Oryza sativa DUF7798 domain-containing protein (OSJNBb0016H12.28)

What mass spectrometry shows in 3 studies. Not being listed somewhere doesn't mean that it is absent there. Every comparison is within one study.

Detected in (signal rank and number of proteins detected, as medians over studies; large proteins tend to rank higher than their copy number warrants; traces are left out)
* seedling | no. 2100 of 4200 (1 study)
* seed | no. 3200 of 6000 (1 study)
* leaf | no. 4800 of 7700 (2 studies, 4600 to 4900)